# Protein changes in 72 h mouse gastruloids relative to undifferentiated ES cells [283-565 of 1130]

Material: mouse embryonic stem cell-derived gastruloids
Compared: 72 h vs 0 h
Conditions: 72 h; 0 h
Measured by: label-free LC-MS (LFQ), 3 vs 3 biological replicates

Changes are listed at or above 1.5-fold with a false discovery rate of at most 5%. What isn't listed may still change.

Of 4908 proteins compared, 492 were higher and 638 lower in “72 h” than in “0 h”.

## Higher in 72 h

| Gene | Factor | Same direction in | q |
| --- | --- | --- | --- |
| Znf771 | 2.4× | 3/3 | 0.005 |
| Custos | 2.4× | 3/3 | 4e-05 |
| Psme2 | 2.4× | 3/3 | 5e-06 |
| Hgh1 | 2.3× | 3/3 | 0.0001 |
| Grsf1 | 2.3× | 3/3 | 0.0003 |
| Zmynd8 | 2.3× | 3/3 | 1e-06 |
| Hacd2 | 2.3× | 2/2 | 0.006 |
| Morf4l2 | 2.3× | 3/3 | 2e-05 |
| Cand2 | 2.3× | 3/3 | 1e-06 |
| Nqo1 | 2.3× | 3/3 | 2e-05 |
| Ssbp3 | 2.3× | 3/3 | 0.0009 |
| Tia1 | 2.3× | 3/3 | 0.0004 |
| Limd2 | 2.3× | 3/3 | 0.0009 |
| Hmgb3 | 2.3× | 3/3 | 0.0001 |
| Znf593 | 2.2× | 3/3 | 0.01 |
| Selenof | 2.2× | 3/3 | 0.0007 |
| Dgcr8 | 2.2× | 3/3 | 0.001 |
| Ogfr | 2.2× | 3/3 | 1e-05 |
| Txndc9 | 2.2× | 3/3 | 0.0007 |
| Pmm2 | 2.2× | 3/3 | 0.0003 |
| Gusb | 2.2× | 3/3 | 0.0004 |
| Timm17a | 2.2× | 3/3 | 0.001 |
| Gpc4 | 2.2× | 3/3 | 0.002 |
| Znf687 | 2.2× | 3/3 | 0.003 |
| Hmgcs1 | 2.2× | 3/3 | 3e-07 |
| Peg3 | 2.2× | 3/3 | 0.02 |
| Msi1 | 2.2× | 3/3 | 0.0002 |
| Sqle | 2.2× | 3/3 | 3e-05 |
| Sdf2 | 2.2× | 3/3 | 0.001 |
| Carhsp1 | 2.2× | 3/3 | 0.0003 |
| Pgap1 | 2.2× | 3/3 | 0.0003 |
| Tfap4 | 2.2× | 3/3 | 0.0009 |
| Nt5c2 | 2.2× | 3/3 | 0.0004 |
| Gm45808 | 2.2× | 3/3 | 9e-05 |
| Plekha5 | 2.2× | 3/3 | 6e-05 |
| Abcb1b/Abcb1a | 2.1× | 3/3 | 0.0009 |
| Arpc3 | 2.1× | 3/3 | 0.0004 |
| Maged2 | 2.1× | 3/3 | 0.0005 |
| Zyg11b | 2.1× | 3/3 | 0.0002 |
| Ncam1 | 2.1× | 2/2 | 0.006 |
| Wiz | 2.1× | 3/3 | 0.0002 |
| Lin28a | 2.1× | 3/3 | 2e-06 |
| Utp14b | 2.1× | 3/3 | 0.0001 |
| Hm13 | 2.1× | 3/3 | 0.0008 |
| Slc7a7 | 2.1× | 3/3 | 0.002 |
| Oxa1l | 2.1× | 3/3 | 0.003 |
| Stx3 | 2.1× | 3/3 | 0.0009 |
| Dohh | 2.1× | 3/3 | 1e-05 |
| Tfdp1 | 2× | 3/3 | 0.0002 |
| Gclm | 2× | 3/3 | 2e-06 |
| Nisch | 2× | 3/3 | 3e-05 |
| Ptrhd1 | 2× | 3/3 | 0.0007 |
| Khdrbs1 | 2× | 3/3 | 7e-07 |
| Gstp2 | 2× | 3/3 | 0.002 |
| Rbm4 | 2× | 3/3 | 0.0004 |
| Ptrh2 | 2× | 3/3 | 6e-06 |
| Uhrf1 | 2× | 3/3 | 1e-05 |
| Commd7 | 2× | 3/3 | 0.0003 |
| Cpd | 2× | 3/3 | 0.0005 |
| Mest | 2× | 3/3 | 0.002 |
| Usp3 | 2× | 3/3 | 0.0003 |
| Cxadr | 2× | 3/3 | 0.0002 |
| Septin6 | 2× | 3/3 | 4e-05 |
| Commd9 | 2× | 3/3 | 0.001 |
| Rab1b | 1.9× | 3/3 | 0.0006 |
| Oga | 1.9× | 3/3 | 5e-06 |
| Msh3 | 1.9× | 3/3 | 0.0007 |
| G6pdx | 1.9× | 3/3 | 6e-07 |
| Tsr2 | 1.9× | 3/3 | 0.0002 |
| Nosip | 1.9× | 3/3 | 1e-05 |
| Lef1 | 1.9× | 3/3 | 0.001 |
| Igf2bp3 | 1.9× | 3/3 | 2e-06 |
| Gnl2 | 1.9× | 3/3 | 5e-06 |
| Vamp7 | 1.9× | 3/3 | 0.0002 |
| Obsl1 | 1.9× | 3/3 | 0.002 |
| Cdk4 | 1.9× | 3/3 | 4e-05 |
| DSCC1 | 1.9× | 3/3 | 0.0003 |
| Rragb | 1.9× | 3/3 | 0.0001 |
| Mtcl1 | 1.9× | 3/3 | 8e-05 |
| Znf280c | 1.9× | 3/3 | 0.0008 |
| Ncdn | 1.9× | 3/3 | 0.0004 |
| Ppp4r3b | 1.9× | 3/3 | 0.0008 |
| Dcakd | 1.9× | 3/3 | 3e-05 |
| Znf326 | 1.9× | 3/3 | 4e-05 |
| Atg4b | 1.9× | 3/3 | 0.0002 |
| Mettl1 | 1.9× | 3/3 | 0.0002 |
| E2f4 | 1.9× | 3/3 | 0.001 |
| Ptp4a2 | 1.9× | 3/3 | 0.002 |
| Mmgt1 | 1.9× | 2/2 | 0.02 |
| D8Ertd738e | 1.9× | 2/2 | 0.007 |
| Inppl1 | 1.9× | 3/3 | 0.001 |
| Nnt | 1.9× | 3/3 | 4e-05 |
| Rnf25 | 1.9× | 3/3 | 0.0007 |
| Tbc1d17 | 1.9× | 3/3 | 0.0003 |
| Gpx4 | 1.8× | 3/3 | 0.002 |
| Qser1 | 1.8× | 3/3 | 0.003 |
| Crip2 | 1.8× | 3/3 | 6e-05 |

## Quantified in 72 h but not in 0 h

| Gene name | Replicates detected |
| --- | --- |
| Slc25a24 | 3/3 |
| Bach1 | 3/3 |
| Timm10b | 3/3 |
| Cnnm3 | 3/3 |
| Znf423/Znf521 | 3/3 |
| Tceal8 | 3/3 |
| Rps6ka6 | 3/3 |
| Vangl2 | 3/3 |
| Mrtfb | 3/3 |
| Rragd | 3/3 |
| Ap3b2 | 3/3 |
| Rbmx | 3/3 |
| Pcdh1 | 3/3 |
| Ankrd10 | 3/3 |
| Dpy19l1 | 3/3 |
| Lrrc42 | 3/3 |
| Cdk8 | 3/3 |
| Twnk | 3/3 |
| Parp12 | 3/3 |
| Cachd1 | 3/3 |
| Gprc5c | 3/3 |
| Zfand5 | 3/3 |
| Klf13 | 3/3 |
| Palld | 3/3 |
| Gyg1 | 3/3 |
| Cnot6 | 3/3 |
| Gap43 | 3/3 |
| Vamp4 | 3/3 |
| Gli3 | 3/3 |
| Stk38l | 3/3 |
| Fbxo38 | 3/3 |
| Dip2a | 3/3 |
| Gbx2 | 3/3 |
| Klhdc3 | 3/3 |
| Paip2 | 3/3 |
| Wnt3 | 3/3 |

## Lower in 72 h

| Symbol | Factor | Same direction in | q |
| --- | --- | --- | --- |
| Macroh2a1 | 3.2× | 3/3 | 0.0001 |
| Mtrr | 3.2× | 2/2 | 4e-05 |
| Asns | 3.2× | 3/3 | 4e-08 |
| Slc6a6 | 3.1× | 3/3 | 4e-05 |
| Lamc1 | 3.1× | 3/3 | 2e-06 |
| Hk1 | 3.1× | 3/3 | 7e-07 |
| Crabp1 | 3.1× | 3/3 | 5e-07 |
| Rbmxl2 | 3× | 3/3 | 5e-08 |
| Zfp997 | 3× | 3/3 | 3e-05 |
| Brwd1 | 3× | 2/2 | 7e-05 |
| Idh2 | 3× | 3/3 | 5e-08 |
| Fblim1 | 3× | 3/3 | 6e-06 |
| Wdtc1 | 3× | 3/3 | 5e-05 |
| P4ha1 | 3× | 3/3 | 0.0001 |
| S100a11 | 3× | 3/3 | 1e-05 |
| Sec14l1 | 2.9× | 3/3 | 7e-05 |
| Gfpt2 | 2.9× | 3/3 | 2e-07 |
| Sorl1 | 2.9× | 3/3 | 2e-05 |
| Stmn2 | 2.9× | 3/3 | 3e-06 |
| Kank2 | 2.9× | 2/2 | 0.0004 |
| Dhtkd1 | 2.9× | 3/3 | 9e-06 |
| Pura | 2.9× | 3/3 | 6e-05 |
| Lactb2 | 2.9× | 3/3 | 4e-07 |
| Cpt1a | 2.8× | 2/2 | 4e-05 |
| Mfge8 | 2.8× | 3/3 | 2e-05 |
| Zfp980 | 2.8× | 3/3 | 0.002 |
| Shmt2 | 2.8× | 3/3 | 9e-08 |
| Rex2 | 2.8× | 3/3 | 0.0002 |
| Ulk1 | 2.8× | 2/2 | 0.0002 |
| Eif4a2 | 2.8× | 3/3 | 1e-05 |
| Hebp1 | 2.8× | 3/3 | 5e-06 |
| Hdhd5 | 2.8× | 3/3 | 6e-06 |
| Agtrap | 2.8× | 3/3 | 4e-05 |
| Lgals3 | 2.7× | 2/2 | 0.0004 |
| Tdh | 2.7× | 3/3 | 3e-06 |
| Pawr | 2.7× | 3/3 | 4e-05 |
| Rab5b | 2.7× | 3/3 | 6e-06 |
| Csrp2 | 2.7× | 3/3 | 6e-06 |
| Usp48 | 2.6× | 3/3 | 3e-07 |
| Clybl | 2.6× | 3/3 | 8e-05 |
| Ero1a | 2.6× | 3/3 | 7e-07 |
| Gpt2 | 2.6× | 3/3 | 9e-06 |
| Krt18 | 2.6× | 3/3 | 9e-06 |
| Gmfg | 2.6× | 2/2 | 0.01 |
| Myadm | 2.6× | 3/3 | 0.0002 |
| Acot9/Acot10 | 2.5× | 3/3 | 1e-06 |
| Pgm1 | 2.5× | 3/3 | 3e-06 |
| Hus1 | 2.5× | 3/3 | 0.0007 |
| Tagln2 | 2.5× | 3/3 | 2e-07 |
| Cryz | 2.5× | 3/3 | 8e-06 |
| Galk1 | 2.5× | 3/3 | 3e-07 |
| Pdcl | 2.5× | 3/3 | 9e-06 |
| Hmmr | 2.5× | 3/3 | 8e-06 |
| Sun1 | 2.5× | 3/3 | 6e-06 |
| Anxa6 | 2.5× | 3/3 | 3e-07 |
| Mcam | 2.5× | 3/3 | 8e-06 |
| Arl6ip5 | 2.5× | 3/3 | 2e-05 |
| Sfn | 2.5× | 3/3 | 3e-06 |
| Pecr | 2.5× | 3/3 | 1e-05 |
| Asrgl1 | 2.5× | 3/3 | 1e-05 |
| Znf516 | 2.4× | 2/2 | 0.001 |
| Pgm2 | 2.4× | 3/3 | 3e-05 |
| Arhgap32 | 2.4× | 2/2 | 0.002 |
| Psph | 2.4× | 3/3 | 4e-07 |
| Atp1b1 | 2.4× | 3/3 | 9e-06 |
| Suz12 | 2.4× | 3/3 | 2e-06 |
| Myo1e | 2.4× | 3/3 | 1e-05 |
| Fam25a | 2.4× | 2/2 | 0.001 |
| Ada | 2.4× | 3/3 | 4e-06 |
| Wnk3 | 2.4× | 2/2 | 0.002 |
| Stmn1 | 2.4× | 3/3 | 1e-06 |
| Golga4 | 2.4× | 3/3 | 0.002 |
| Aldh6a1 | 2.4× | 3/3 | 3e-05 |
| Eps8l2 | 2.4× | 2/2 | 0.02 |
| Slc7a3 | 2.4× | 3/3 | 0.0003 |
| Stag1 | 2.3× | 3/3 | 0.0007 |
| Tns3 | 2.3× | 3/3 | 1e-05 |
| Flot2 | 2.3× | 3/3 | 6e-06 |
| Apoe | 2.3× | 3/3 | 3e-06 |
| Lasp1 | 2.3× | 3/3 | 8e-06 |
| Krt8 | 2.3× | 3/3 | 0.0001 |
| Sod2 | 2.3× | 3/3 | 2e-06 |
| Znf106 | 2.3× | 3/3 | 0.0009 |
| Pdcd4 | 2.3× | 3/3 | 8e-06 |
| Acat1 | 2.3× | 3/3 | 2e-06 |
| Plec | 2.3× | 3/3 | 3e-06 |
| Bin2 | 2.3× | 3/3 | 0.0002 |
| Vim | 2.3× | 3/3 | 9e-07 |
| Gm14295 | 2.3× | 3/3 | 3e-05 |
| Acadm | 2.3× | 3/3 | 9e-07 |
| Amdhd2 | 2.3× | 3/3 | 4e-05 |
| Aldoc | 2.2× | 3/3 | 3e-05 |
| Gna13 | 2.2× | 3/3 | 5e-06 |
| Lap3 | 2.2× | 3/3 | 5e-07 |
| Palm3 | 2.2× | 3/3 | 5e-05 |
| Anln | 2.2× | 3/3 | 1e-06 |
| Yes1 | 2.2× | 3/3 | 2e-05 |
| Itga6 | 2.2× | 3/3 | 3e-06 |

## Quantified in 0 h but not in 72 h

| Symbol | Replicates detected |
| --- | --- |
| Pvr | 3/3 |
| Selenbp2/Selenbp1 | 3/3 |
| Krt19 | 3/3 |
| Fra10ac1 | 3/3 |
| Padi2 | 3/3 |
| Znf710/Znf366 | 3/3 |
| Pla2g6 | 3/3 |
| Arhgap8 | 3/3 |
| Snupn | 3/3 |
| Amacr | 3/3 |
| Mindy1 | 3/3 |
| Syce1 | 3/3 |
| Fam76a | 3/3 |
| Cdyl2 | 3/3 |
| Agpat1 | 3/3 |
| Nktr | 3/3 |
| Exd2 | 3/3 |
| Bicral | 3/3 |
| Bdh2 | 3/3 |
| Trmt13 | 3/3 |
| Csnk1e | 3/3 |
| Ralgapb | 3/3 |
| Fam83d | 3/3 |
| Jam2 | 3/3 |
| Mis18a | 3/3 |
| Ephb3 | 3/3 |
| Cnp | 3/3 |
| B4galnt3 | 3/3 |
| Zmym3 | 3/3 |
| Abraxas1 | 3/3 |
| Spry4 | 3/3 |
| Plin2 | 3/3 |
| Sap30l | 3/3 |
| Sap25 | 3/3 |
| Folr1 | 3/3 |
| Otud6a | 3/3 |
| Gm9 | 3/3 |
| Tbc1d9b | 3/3 |
| Mef2d | 3/3 |
| Eea1 | 3/3 |
| Bcap29 | 3/3 |
| Mtm1 | 3/3 |
| Arhgap19 | 3/3 |
| Tet2 | 3/3 |
| H2rsp | 3/3 |
| Afap1 | 3/3 |
| Q80X32 | 3/3 |
| Slc67a1 | 3/3 |
| Agfg2 | 3/3 |
| Nkapd1 | 3/3 |
| Lamb2 | 3/3 |
| Ooep | 3/3 |